baf-1 (Barrier-to-autointegration factor 1), Caenorhabditis elegans

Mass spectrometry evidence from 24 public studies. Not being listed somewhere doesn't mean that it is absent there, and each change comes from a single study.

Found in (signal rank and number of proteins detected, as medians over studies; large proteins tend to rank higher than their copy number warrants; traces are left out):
whole body | #810 of 4900 (6 studies, 600 to 2600)
gonad | #600 of 2500 (1 study)
young adult | #850 of 4900 (3 studies, 400 to 2600)
germline | #360 of 720 (1 study)
whole organism | #890 of 3800 (5 studies, 690 to 2900)
adult worm | #710 of 2100 (1 study)
L4 larva | #1200 of 3800 (2 studies, 860 to 1500)
intestine | #1100 of 2100 (1 study)
whole animal | #1700 of 5200 (2 studies, 980 to 2400)
embryo | #1200 of 1900 (1 study)
larva | #1700 of 3300 (1 study)

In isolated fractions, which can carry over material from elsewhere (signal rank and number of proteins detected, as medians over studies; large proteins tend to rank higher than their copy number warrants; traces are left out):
L4 larva, mitochondria | #880 of 5900 (1 study)

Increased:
adult day 10 vs adult day 1 [single whole adult Caenorhabditis elegans worms]: 2.7x (n=10)
adult day 5 vs adult day 1 [single whole adult Caenorhabditis elegans worms]: 2.9x (n=11)
mobility class C vs mobility class A [single whole aged Caenorhabditis elegans worms]: 2.6x (n=10)
mobility class C vs mobility class B [single whole aged Caenorhabditis elegans worms]: 2.5x (n=10)
day 6 vs day 0, wild type [insoluble protein aggregates from Caenorhabditis elegans]: 6.8x (n=3)
day 5 vs day 1 of adulthood, wild type [whole adult C. elegans worms]: 2.7x (n=4)
day 15 vs day 1 of adulthood, wild type [whole adult C. elegans worms]: 2.2x (n=4)
daf-2(e1370) vs wild type, both at day 15 of adulthood [whole adult C. elegans worms]: 1.5x (n=4)
tif-1A RNAi vs control RNAi at adult day 12 [whole adult Caenorhabditis elegans worms fed E. coli HT115]: 2.8x (n=5)
adult day 12 vs adult day 2, both control RNAi [whole adult Caenorhabditis elegans worms fed E. coli HT115]: 2.3x (n=5)

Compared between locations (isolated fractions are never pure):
gonad vs intestine, single-worm tissue [Caenorhabditis elegans]: 2.4x higher (n=6)
gonad vs intestine, tissue pooled from five worms [Caenorhabditis elegans]: 2.2x higher (n=4)
gonad vs intestine [Caenorhabditis elegans]: 5.6x higher (n=3)